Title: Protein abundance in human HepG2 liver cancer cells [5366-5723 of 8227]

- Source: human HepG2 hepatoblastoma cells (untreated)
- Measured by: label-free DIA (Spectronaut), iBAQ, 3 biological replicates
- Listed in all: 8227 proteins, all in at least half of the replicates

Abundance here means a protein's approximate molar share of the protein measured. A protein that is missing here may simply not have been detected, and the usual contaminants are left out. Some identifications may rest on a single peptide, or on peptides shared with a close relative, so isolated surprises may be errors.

5366. VPS13A, Intermembrane lipid transfer protein VPS13A: 3.8 ppm
5367. PROM1, Prominin-1: 3.8 ppm
5368. FAM83H, Protein FAM83H: 3.8 ppm
5369. MON1B, Vacuolar fusion protein MON1 homolog B: 3.8 ppm
5370. SLC25A32, Solute carrier family 25 member 32: 3.8 ppm
5371. RAPH1, Ras-associated and pleckstrin homology domains-containing protein 1: 3.8 ppm
5372. SETD1A, Histone-lysine N-methyltransferase SETD1A: 3.8 ppm
5373. SERINC1, Serine incorporator 1: 3.8 ppm
5374. CERS6, Ceramide synthase 6: 3.8 ppm
5375. WDR41, WD repeat-containing protein 41: 3.8 ppm
5376. VIRMA, Protein virilizer homolog: 3.8 ppm
5377. RFX1, MHC class II regulatory factor RFX1: 3.8 ppm
5378. HID1, Protein HID1: 3.8 ppm
5379. ANKRD17, Ankyrin repeat domain-containing protein 17: 3.8 ppm
5380. AP3S2, AP-3 complex subunit sigma-2: 3.8 ppm
5381. PLCD1, 1-phosphatidylinositol 4,5-bisphosphate phosphodiesterase delta-1: 3.8 ppm
5382. UBE2J1, Ubiquitin-conjugating enzyme E2 J1: 3.8 ppm
5383. GBP2, Guanylate-binding protein 2: 3.8 ppm
5384. MED19, Mediator of RNA polymerase II transcription subunit 19: 3.8 ppm
5385. BPTF, Nucleosome-remodeling factor subunit BPTF: 3.8 ppm
5386. UBASH3B, Ubiquitin-associated and SH3 domain-containing protein B: 3.8 ppm
5387. SOS1, Son of sevenless homolog 1: 3.8 ppm
5388. POMK, Protein O-mannose kinase: 3.8 ppm
5389. SH2D4A, SH2 domain-containing protein 4A: 3.8 ppm
5390. ETFRF1, Electron transfer flavoprotein regulatory factor 1: 3.8 ppm
5391. KNL1, Outer kinetochore KNL1 complex subunit KNL1: 3.7 ppm
5392. CERS5, Ceramide synthase 5: 3.7 ppm
5393. BRMS1L, Breast cancer metastasis-suppressor 1-like protein: 3.7 ppm
5394. MT-ND5, NADH-ubiquinone oxidoreductase chain 5: 3.7 ppm
5395. SLMAP, Sarcolemmal membrane-associated protein: 3.7 ppm
5396. DNAJC25, DnaJ homolog subfamily C member 25: 3.7 ppm
5397. INCENP, Inner centromere protein: 3.7 ppm
5398. PPCDC, Phosphopantothenoylcysteine decarboxylase: 3.7 ppm
5399. ATM, Serine-protein kinase ATM: 3.7 ppm
5400. YBEY, Endoribonuclease YbeY: 3.7 ppm
5401. C1orf43, Protein C1orf43: 3.7 ppm
5402. FAM210B, Protein FAM210B, mitochondrial: 3.7 ppm
5403. DAB2IP, Disabled homolog 2-interacting protein: 3.7 ppm
5404. CCDC90B, Coiled-coil domain-containing protein 90B, mitochondrial: 3.7 ppm
5405. DPH6, Diphthine--ammonia ligase: 3.7 ppm
5406. AKAP9, A-kinase anchor protein 9: 3.7 ppm
5407. HSPA1L, Heat shock 70 kDa protein 1-like: 3.7 ppm
5408. DDX31, ATP-dependent DNA helicase DDX31: 3.7 ppm
5409. RPP14, Ribonuclease P protein subunit p14: 3.7 ppm
5410. FAM83G, Protein FAM83G: 3.6 ppm
5411. ZDHHC3, Palmitoyltransferase ZDHHC3: 3.6 ppm
5412. MRTFA, Myocardin-related transcription factor A: 3.6 ppm
5413. CIP2A, Protein CIP2A: 3.6 ppm
5414. ZNF281, Zinc finger protein 281: 3.6 ppm
5415. DHDDS, Dehydrodolichyl diphosphate synthase complex subunit DHDDS: 3.6 ppm
5416. EXOC6B, Exocyst complex component 6B: 3.6 ppm
5417. DNAJB14, DnaJ homolog subfamily B member 14: 3.6 ppm
5418. VPS37C, Vacuolar protein sorting-associated protein 37C: 3.6 ppm
5419. MGAT4A, Alpha-1,3-mannosyl-glycoprotein 4-beta-N-acetylglucosaminyltransferase A: 3.6 ppm
5420. HNRNPCL1, Heterogeneous nuclear ribonucleoprotein C-like 1: 3.6 ppm
5421. MLXIPL, Carbohydrate-responsive element-binding protein: 3.6 ppm
5422. APPL2, DCC-interacting protein 13-beta: 3.6 ppm
5423. HERPUD1, Homocysteine-responsive endoplasmic reticulum-resident ubiquitin-like domain member 1 protein: 3.6 ppm
5424. DVL1, Segment polarity protein dishevelled homolog DVL-1: 3.6 ppm
5425. DPCD, Protein DPCD: 3.6 ppm
5426. NMT2, Glycylpeptide N-tetradecanoyltransferase 2: 3.6 ppm
5427. PDLIM3, PDZ and LIM domain protein 3: 3.6 ppm
5428. SLC17A5, Sialin: 3.6 ppm
5429. TMPPE, Transmembrane protein with metallophosphoesterase domain: 3.6 ppm
5430. SMARCAL1, SWI/SNF-related matrix-associated actin-dependent regulator of chromatin subfamily A-like protein 1: 3.6 ppm
5431. ZC3H8, Zinc finger CCCH domain-containing protein 8: 3.6 ppm
5432. BAD, Bcl2-associated agonist of cell death: 3.6 ppm
5433. GPCPD1, Glycerophosphocholine phosphodiesterase GPCPD1: 3.6 ppm
5434. UGGT2, UDP-glucose:glycoprotein glucosyltransferase 2: 3.6 ppm
5435. DENND4C, DENN domain-containing protein 4C: 3.6 ppm
5436. TANGO2, Transport and Golgi organization protein 2 homolog: 3.6 ppm
5437. CACTIN, Splicing factor Cactin: 3.6 ppm
5438. FAM118B, Protein FAM118B: 3.6 ppm
5439. CRTC2, CREB-regulated transcription coactivator 2: 3.6 ppm
5440. IBTK, Inhibitor of Bruton tyrosine kinase: 3.6 ppm
5441. OSBPL11, Oxysterol-binding protein-related protein 11: 3.6 ppm
5442. DTL, Denticleless protein homolog: 3.6 ppm
5443. KIF13A, Kinesin-like protein KIF13A: 3.6 ppm
5444. NR3C1, Glucocorticoid receptor: 3.6 ppm
5445. ARVCF, Splicing regulator ARVCF: 3.6 ppm
5446. CETN3, Centrin-3: 3.6 ppm
5447. MAGED1, Melanoma-associated antigen D1: 3.6 ppm
5448. TAF6L, TAF6-like RNA polymerase II p300/CBP-associated factor-associated factor 65 kDa subunit 6L: 3.6 ppm
5449. STK3, Serine/threonine-protein kinase 3: 3.6 ppm
5450. MED16, Mediator of RNA polymerase II transcription subunit 16: 3.6 ppm
5451. SLC19A1, Reduced folate transporter: 3.6 ppm
5452. LIMD1, LIM domain-containing protein 1: 3.5 ppm
5453. PFKFB2, 6-phosphofructo-2-kinase/fructose-2,6-bisphosphatase 2: 3.5 ppm
5454. OSTM1, Osteopetrosis-associated transmembrane protein 1: 3.5 ppm
5455. KYAT1, Kynurenine--oxoglutarate transaminase 1: 3.5 ppm
5456. UGT2B28, UDP-glucuronosyltransferase 2B28: 3.5 ppm
5457. NUS1, Dehydrodolichyl diphosphate synthase complex subunit NUS1: 3.5 ppm
5458. ANAPC10, Anaphase-promoting complex subunit 10: 3.5 ppm
5459. PHLDA3, Pleckstrin homology-like domain family A member 3: 3.5 ppm
5460. BOD1L1, Biorientation of chromosomes in cell division protein 1-like 1: 3.5 ppm
5461. YOD1, Ubiquitin thioesterase OTU1: 3.5 ppm
5462. EXTL2, Exostosin-like 2: 3.5 ppm
5463. SIPA1, Signal-induced proliferation-associated protein 1: 3.5 ppm
5464. CDH1, Cadherin-1: 3.5 ppm
5465. EDEM2, ER degradation-enhancing alpha-mannosidase-like protein 2: 3.5 ppm
5466. CIR1, Corepressor interacting with RBPJ 1: 3.5 ppm
5467. C15orf40, UPF0235 protein C15orf40: 3.5 ppm
5468. BORCS7, BLOC-1-related complex subunit 7: 3.5 ppm
5469. EMC9, ER membrane protein complex subunit 9: 3.5 ppm
5470. HDAC3, Histone deacetylase 3: 3.5 ppm
5471. PFKM, ATP-dependent 6-phosphofructokinase, muscle type: 3.5 ppm
5472. MAP3K11, Mitogen-activated protein kinase kinase kinase 11: 3.5 ppm
5473. CHCHD7, Coiled-coil-helix-coiled-coil-helix domain-containing protein 7: 3.5 ppm
5474. USF2, Upstream stimulatory factor 2: 3.5 ppm
5475. FZD5, Frizzled-5: 3.5 ppm
5476. COMMD1, COMM domain-containing protein 1: 3.5 ppm
5477. CAMKK2, Calcium/calmodulin-dependent protein kinase kinase 2: 3.5 ppm
5478. OSCP1, Protein OSCP1: 3.5 ppm
5479. CTHRC1, Collagen triple helix repeat-containing protein 1: 3.5 ppm
5480. ZNF768, Zinc finger protein 768: 3.5 ppm
5481. RPAIN, RPA-interacting protein: 3.5 ppm
5482. TOX3, TOX high mobility group box family member 3: 3.5 ppm
5483. AP3B2, AP-3 complex subunit beta-2: 3.5 ppm
5484. MAZ, Myc-associated zinc finger protein: 3.5 ppm
5485. CEP41, Centrosomal protein of 41 kDa: 3.5 ppm
5486. ARAF, Serine/threonine-protein kinase A-Raf: 3.5 ppm
5487. AMZ2, Archaemetzincin-2: 3.5 ppm
5488. BAZ2A, Bromodomain adjacent to zinc finger domain protein 2A: 3.5 ppm
5489. GTF2H1, General transcription factor IIH subunit 1: 3.5 ppm
5490. RNF220, E3 ubiquitin-protein ligase RNF220: 3.5 ppm
5491. PDK3, [Pyruvate dehydrogenase (acetyl-transferring)] kinase isozyme 3, mitochondrial: 3.5 ppm
5492. ARHGEF18, Rho guanine nucleotide exchange factor 18: 3.5 ppm
5493. SLC39A11, Zinc transporter ZIP11: 3.5 ppm
5494. SLC37A4, Glucose-6-phosphate exchanger SLC37A4: 3.5 ppm
5495. SPRY1, Protein sprouty homolog 1: 3.5 ppm
5496. GNA12, Guanine nucleotide-binding protein subunit alpha-12: 3.5 ppm
5497. CLN6, Ceroid-lipofuscinosis neuronal protein 6: 3.5 ppm
5498. PNISR, Arginine/serine-rich protein PNISR: 3.5 ppm
5499. RLIG1, RNA ligase 1: 3.5 ppm
5500. CENPC, Centromere protein C: 3.5 ppm
5501. SBNO1, Protein strawberry notch homolog 1: 3.5 ppm
5502. JUNB, Transcription factor JunB: 3.5 ppm
5503. CDK13, Cyclin-dependent kinase 13: 3.5 ppm
5504. SMIM10L1, Small integral membrane protein 10-like protein 1: 3.5 ppm
5505. SIRT1, NAD-dependent protein deacetylase sirtuin-1: 3.4 ppm
5506. ELP4, Elongator complex protein 4: 3.4 ppm
5507. UACA, Uveal autoantigen with coiled-coil domains and ankyrin repeats: 3.4 ppm
5508. TEFM, Transcription elongation factor, mitochondrial: 3.4 ppm
5509. RPS6KA4, Ribosomal protein S6 kinase alpha-4: 3.4 ppm
5510. PLEKHA5, Pleckstrin homology domain-containing family A member 5: 3.4 ppm
5511. TUBB2B, Tubulin beta-2B chain: 3.4 ppm
5512. EFR3A, Protein EFR3 homolog A: 3.4 ppm
5513. GXYLT1, Glucoside xylosyltransferase 1: 3.4 ppm
5514. TGFBRAP1, Transforming growth factor-beta receptor-associated protein 1: 3.4 ppm
5515. USP34, Ubiquitin carboxyl-terminal hydrolase 34: 3.4 ppm
5516. PHC3, Polyhomeotic-like protein 3: 3.4 ppm
5517. MTO1, 5-taurinomethyluridine-[tRNA] synthase subunit MTO1, mitochondrial: 3.4 ppm
5518. RIGI, Antiviral innate immune response receptor RIG-I: 3.4 ppm
5519. HAUS5, HAUS augmin-like complex subunit 5: 3.4 ppm
5520. CRLF3, Cytokine receptor-like factor 3: 3.4 ppm
5521. TMEM63A, Mechanosensitive cation channel TMEM63A: 3.4 ppm
5522. MND1, Meiotic nuclear division protein 1 homolog: 3.4 ppm
5523. DPAGT1, UDP-N-acetylglucosamine--dolichyl-phosphate N-acetylglucosaminephosphotransferase: 3.4 ppm
5524. DCP1B, mRNA-decapping enzyme 1B: 3.4 ppm
5525. UQCC6, Ubiquinol-cytochrome c reductase complex assembly factor 6: 3.4 ppm
5526. SELENOH, Selenoprotein H: 3.4 ppm
5527. RUFY3, Protein RUFY3: 3.4 ppm
5528. ANAPC4, Anaphase-promoting complex subunit 4: 3.4 ppm
5529. LRRC42, Leucine-rich repeat-containing protein 42: 3.4 ppm
5530. CXXC5, CXXC-type zinc finger protein 5: 3.4 ppm
5531. WASF3, Actin-binding protein WASF3: 3.4 ppm
5532. FAM50B, Protein FAM50B: 3.4 ppm
5533. IP6K1, Inositol hexakisphosphate kinase 1: 3.4 ppm
5534. KCTD15, BTB/POZ domain-containing protein KCTD15: 3.4 ppm
5535. DDHD2, Triacylglycerol hydrolase DDHD2: 3.4 ppm
5536. NCOA4, Nuclear receptor coactivator 4: 3.4 ppm
5537. PTER, N-acetyltaurine hydrolase: 3.4 ppm
5538. GCAT, 2-amino-3-ketobutyrate coenzyme A ligase, mitochondrial: 3.4 ppm
5539. ARL5B, ADP-ribosylation factor-like protein 5B: 3.4 ppm
5540. SLC43A1, Large neutral amino acids transporter small subunit 3: 3.4 ppm
5541. JTB, Protein JTB: 3.4 ppm
5542. STK10, Serine/threonine-protein kinase 10: 3.3 ppm
5543. ZBED1, E3 SUMO-protein ligase ZBED1: 3.3 ppm
5544. ACAP2, Arf-GAP with coiled-coil, ANK repeat and PH domain-containing protein 2: 3.3 ppm
5545. TVP23B, Golgi apparatus membrane protein TVP23 homolog B: 3.3 ppm
5546. LOXL2, Lysyl oxidase homolog 2: 3.3 ppm
5547. EHBP1L1, EH domain-binding protein 1-like protein 1: 3.3 ppm
5548. CDK16, Cyclin-dependent kinase 16: 3.3 ppm
5549. PHETA1, Sesquipedalian-1: 3.3 ppm
5550. KANK4, KN motif and ankyrin repeat domain-containing protein 4: 3.3 ppm
5551. ENOSF1, Mitochondrial enolase superfamily member 1: 3.3 ppm
5552. NHLRC3, NHL repeat-containing protein 3: 3.3 ppm
5553. TUBGCP4, Gamma-tubulin complex component 4: 3.3 ppm
5554. EAPP, E2F-associated phosphoprotein: 3.3 ppm
5555. ADAM17, Disintegrin and metalloproteinase domain-containing protein 17: 3.3 ppm
5556. SIAE, Sialate O-acetylesterase: 3.3 ppm
5557. ASAP1, Arf-GAP with SH3 domain, ANK repeat and PH domain-containing protein 1: 3.3 ppm
5558. TNS1, Tensin-1: 3.3 ppm
5559. ZNF362, Zinc finger protein 362: 3.3 ppm
5560. ARHGEF28, Rho guanine nucleotide exchange factor 28: 3.3 ppm
5561. IFIT1, Antiviral innate immune response effector IFIT1: 3.3 ppm
5562. DHX40, Probable ATP-dependent RNA helicase DHX40: 3.3 ppm
5563. DPH1, 2-(3-amino-3-carboxypropyl)histidine synthase subunit 1: 3.3 ppm
5564. NUSAP1, Nucleolar and spindle-associated protein 1: 3.3 ppm
5565. NF2, Merlin: 3.3 ppm
5566. EAF1, ELL-associated factor 1: 3.3 ppm
5567. TWNK, Twinkle mtDNA helicase: 3.3 ppm
5568. CMTM7, CKLF-like MARVEL transmembrane domain-containing protein 7: 3.3 ppm
5569. UBL7, Ubiquitin-like protein 7: 3.3 ppm
5570. MAPKAP1, Target of rapamycin complex 2 subunit MAPKAP1: 3.3 ppm
5571. PLSCR1, Phospholipid scramblase 1: 3.3 ppm
5572. HMMR, Hyaluronan mediated motility receptor: 3.3 ppm
5573. APOBEC3F, DNA dC->dU-editing enzyme APOBEC-3F: 3.3 ppm
5574. PYGO2, Pygopus homolog 2: 3.3 ppm
5575. UGT2B7, UDP-glucuronosyltransferase 2B7: 3.3 ppm
5576. FAM151A, Protein FAM151A: 3.3 ppm
5577. EEF1AKMT4, EEF1A lysine methyltransferase 4: 3.3 ppm
5578. B3GALT6, Beta-1,3-galactosyltransferase 6: 3.3 ppm
5579. RASSF4, Ras association domain-containing protein 4: 3.3 ppm
5580. CCND1, G1/S-specific cyclin-D1: 3.3 ppm
5581. MED25, Mediator of RNA polymerase II transcription subunit 25: 3.3 ppm
5582. F10, Coagulation factor X: 3.3 ppm
5583. EZH2, Histone-lysine N-methyltransferase EZH2: 3.3 ppm
5584. ITGB1BP2, Integrin beta-1-binding protein 2: 3.3 ppm
5585. CARMIL1, F-actin-uncapping protein LRRC16A: 3.3 ppm
5586. ATP2B4, Plasma membrane calcium-transporting ATPase 4: 3.3 ppm
5587. MMACHC, Cyanocobalamin reductase / alkylcobalamin dealkylase: 3.3 ppm
5588. GMFG, Glia maturation factor gamma: 3.3 ppm
5589. RACGAP1, Rac GTPase-activating protein 1: 3.3 ppm
5590. ZFTRAF1, Zinc finger TRAF-type-containing protein 1: 3.3 ppm
5591. RMC1, Regulator of MON1-CCZ1 complex: 3.3 ppm
5592. MYO5B, Unconventional myosin-Vb: 3.3 ppm
5593. PPP1R9A, Neurabin-1: 3.3 ppm
5594. DOCK1, Dedicator of cytokinesis protein 1: 3.3 ppm
5595. PARG, Poly(ADP-ribose) glycohydrolase: 3.3 ppm
5596. EXD2, Exonuclease 3'-5' domain-containing protein 2: 3.2 ppm
5597. ERCC1, DNA excision repair protein ERCC-1: 3.2 ppm
5598. CREBBP, CREB-binding protein: 3.2 ppm
5599. SLC35A2, UDP-galactose translocator: 3.2 ppm
5600. ELP6, Elongator complex protein 6: 3.2 ppm
5601. FAM185A, Protein FAM185A: 3.2 ppm
5602. UVRAG, UV radiation resistance-associated gene protein: 3.2 ppm
5603. GON7, EKC/KEOPS complex subunit GON7: 3.2 ppm
5604. METTL2A, tRNA N(3)-cytidine methyltransferase METTL2A: 3.2 ppm
5605. CHKB, Choline/ethanolamine kinase: 3.2 ppm
5606. ANKRD54, Ankyrin repeat domain-containing protein 54: 3.2 ppm
5607. SCRN3, Secernin-3: 3.2 ppm
5608. CROT, Peroxisomal carnitine O-octanoyltransferase: 3.2 ppm
5609. STYX, Serine/threonine/tyrosine-interacting protein: 3.2 ppm
5610. CD7, T-cell antigen CD7: 3.2 ppm
5611. TAB2, TGF-beta-activated kinase 1 and MAP3K7-binding protein 2: 3.2 ppm
5612. THEM4, Acyl-coenzyme A thioesterase THEM4: 3.2 ppm
5613. NEDD4, E3 ubiquitin-protein ligase NEDD4: 3.2 ppm
5614. UQCC4, Ubiquinol-cytochrome c reductase complex assembly factor 4: 3.2 ppm
5615. FEZ2, Fasciculation and elongation protein zeta-2: 3.2 ppm
5616. CDR2, Cerebellar degeneration-related protein 2: 3.2 ppm
5617. BRAP, BRCA1-associated protein: 3.2 ppm
5618. CREG2, Protein CREG2: 3.2 ppm
5619. SMOC1, SPARC-related modular calcium-binding protein 1: 3.2 ppm
5620. PLEKHA1, Pleckstrin homology domain-containing family A member 1: 3.2 ppm
5621. WASF1, Actin-binding protein WASF1: 3.2 ppm
5622. MAPRE3, Microtubule-associated protein RP/EB family member 3: 3.2 ppm
5623. CDAN1, Codanin-1: 3.2 ppm
5624. IFIT5, Interferon-induced protein with tetratricopeptide repeats 5: 3.2 ppm
5625. TACC3, Transforming acidic coiled-coil-containing protein 3: 3.2 ppm
5626. TAF3, Transcription initiation factor TFIID subunit 3: 3.2 ppm
5627. ZC2HC1A, Zinc finger C2HC domain-containing protein 1A: 3.2 ppm
5628. TDP1, Tyrosyl-DNA phosphodiesterase 1: 3.2 ppm
5629. SAMD1, Sterile alpha motif domain-containing protein 1: 3.2 ppm
5630. TASP1, Threonine aspartase 1: 3.2 ppm
5631. SNX11, Sorting nexin-11: 3.2 ppm
5632. CPN2, Carboxypeptidase N subunit 2: 3.2 ppm
5633. SUMO3, Small ubiquitin-related modifier 3: 3.2 ppm
5634. SIRT2, NAD-dependent protein deacetylase sirtuin-2: 3.2 ppm
5635. GALNS, N-acetylgalactosamine-6-sulfatase: 3.2 ppm
5636. BUB1B, Mitotic checkpoint serine/threonine-protein kinase BUB1 beta: 3.2 ppm
5637. COQ3, Ubiquinone biosynthesis O-methyltransferase, mitochondrial: 3.2 ppm
5638. CCDC117, Coiled-coil domain-containing protein 117: 3.2 ppm
5639. INSL6, Insulin-like peptide INSL6: 3.2 ppm
5640. MIDEAS, Mitotic deacetylase-associated SANT domain protein: 3.2 ppm
5641. CIZ1, Cip1-interacting zinc finger protein: 3.2 ppm
5642. CDK8, Cyclin-dependent kinase 8: 3.2 ppm
5643. PRRC2B, Protein PRRC2B: 3.2 ppm
5644. AFTPH, Aftiphilin: 3.1 ppm
5645. ZCRB1, Zinc finger CCHC-type and RNA-binding motif-containing protein 1: 3.1 ppm
5646. CDC20, Cell division cycle protein 20 homolog: 3.1 ppm
5647. EIF5A2, Eukaryotic translation initiation factor 5A-2: 3.1 ppm
5648. HLA-H, Putative HLA class I histocompatibility antigen, alpha chain H: 3.1 ppm
5649. OXR1, Oxidation resistance protein 1: 3.1 ppm
5650. CERS4, Ceramide synthase 4: 3.1 ppm
5651. CHCHD5, Coiled-coil-helix-coiled-coil-helix domain-containing protein 5: 3.1 ppm
5652. LTN1, E3 ubiquitin-protein ligase listerin: 3.1 ppm
5653. MAPK8IP3, C-Jun-amino-terminal kinase-interacting protein 3: 3.1 ppm
5654. TSPAN3, Tetraspanin-3: 3.1 ppm
5655. ZNF330, Zinc finger protein 330: 3.1 ppm
5656. SYNRG, Synergin gamma: 3.1 ppm
5657. COQ8B, Atypical kinase COQ8B, mitochondrial: 3.1 ppm
5658. REL, Proto-oncogene c-Rel: 3.1 ppm
5659. SPC25, Kinetochore protein Spc25: 3.1 ppm
5660. SPINDOC, Spindlin interactor and repressor of chromatin-binding protein: 3.1 ppm
5661. B3GLCT, Beta-1,3-glucosyltransferase: 3.1 ppm
5662. SBF1, Myotubularin-related protein 5: 3.1 ppm
5663. TCF12, Transcription factor 12: 3.1 ppm
5664. TDRD3, Tudor domain-containing protein 3: 3.1 ppm
5665. LGALS7, Galectin-7: 3.1 ppm
5666. TLE5, TLE family member 5: 3.1 ppm
5667. VHL, von Hippel-Lindau disease tumor suppressor: 3.1 ppm
5668. PCF11, Pre-mRNA cleavage complex 2 protein Pcf11: 3.1 ppm
5669. PCBP3, Poly(rC)-binding protein 3: 3.1 ppm
5670. UBAP1, Ubiquitin-associated protein 1: 3.1 ppm
5671. ERAP2, Endoplasmic reticulum aminopeptidase 2: 3.1 ppm
5672. ANXA13, Annexin A13: 3.1 ppm
5673. ATF6, Cyclic AMP-dependent transcription factor ATF-6 alpha: 3.1 ppm
5674. SLC12A9, Solute carrier family 12 member 9: 3.1 ppm
5675. TADA1, Transcriptional adapter 1: 3.1 ppm
5676. MAP3K7, Mitogen-activated protein kinase kinase kinase 7: 3.1 ppm
5677. EML1, Echinoderm microtubule-associated protein-like 1: 3.1 ppm
5678. PCTP, Phosphatidylcholine transfer protein: 3.1 ppm
5679. FRAS1, Extracellular matrix organizing protein FRAS1: 3.1 ppm
5680. TFDP1, Transcription factor Dp-1: 3.1 ppm
5681. EHD2, EH domain-containing protein 2: 3.1 ppm
5682. PDP1, [Pyruvate dehydrogenase [acetyl-transferring]]-phosphatase 1, mitochondrial: 3.1 ppm
5683. CCNDBP1, Cyclin-D1-binding protein 1: 3.1 ppm
5684. ZNF511, Zinc finger protein 511: 3.1 ppm
5685. CDT1, DNA replication factor Cdt1: 3 ppm
5686. ANKLE2, Ankyrin repeat and LEM domain-containing protein 2: 3 ppm
5687. BSDC1, BSD domain-containing protein 1: 3 ppm
5688. SLC22A3, Solute carrier family 22 member 3: 3 ppm
5689. RYBP, RING1 and YY1-binding protein: 3 ppm
5690. TXNL4B, Thioredoxin-like protein 4B: 3 ppm
5691. LRRC41, Leucine-rich repeat-containing protein 41: 3 ppm
5692. PHLDB1, Pleckstrin homology-like domain family B member 1: 3 ppm
5693. GABPB1, GA-binding protein subunit beta-1: 3 ppm
5694. THADA, tRNA (32-2'-O)-methyltransferase regulator THADA: 3 ppm
5695. PHAF1, Phagosome assembly factor 1: 3 ppm
5696. TRIM21, E3 ubiquitin-protein ligase TRIM21: 3 ppm
5697. PNPLA2, Patatin-like phospholipase domain-containing protein 2: 3 ppm
5698. IPO8, Importin-8: 3 ppm
5699. RAD51AP1, RAD51-associated protein 1: 3 ppm
5700. ZKSCAN1, Zinc finger protein with KRAB and SCAN domains 1: 3 ppm
5701. DLC1, Rho GTPase-activating protein 7: 3 ppm
5702. PRMT6, Protein arginine N-methyltransferase 6: 3 ppm
5703. TPST1, Protein-tyrosine sulfotransferase 1: 3 ppm
5704. HAUS6, HAUS augmin-like complex subunit 6: 3 ppm
5705. RUNX1, Runt-related transcription factor 1: 3 ppm
5706. PNPLA6, Patatin-like phospholipase domain-containing protein 6: 3 ppm
5707. AKTIP, AKT-interacting protein: 3 ppm
5708. TP53BP2, Apoptosis-stimulating of p53 protein 2: 3 ppm
5709. AGAP1, Arf-GAP with GTPase, ANK repeat and PH domain-containing protein 1: 3 ppm
5710. EXOC6, Exocyst complex component 6: 3 ppm
5711. NCOR1, Nuclear receptor corepressor 1: 3 ppm
5712. TCF20, Transcription factor 20: 3 ppm
5713. ZNF740, Zinc finger protein 740: 3 ppm
5714. ACTR8, Actin-related protein 8: 3 ppm
5715. WDR37, WD repeat-containing protein 37: 3 ppm
5716. SUPT7L, STAGA complex 65 subunit gamma: 3 ppm
5717. GCC1, GRIP and coiled-coil domain-containing protein 1: 3 ppm
5718. PCDH7, Protocadherin-7: 3 ppm
5719. CAMK1D, Calcium/calmodulin-dependent protein kinase type 1D: 3 ppm
5720. ING5, Inhibitor of growth protein 5: 3 ppm
5721. ISG20L2, Interferon-stimulated 20 kDa exonuclease-like 2: 3 ppm
5722. YIPF1, Protein YIPF1: 3 ppm
5723. WDCP, WD repeat and coiled-coil-containing protein: 3 ppm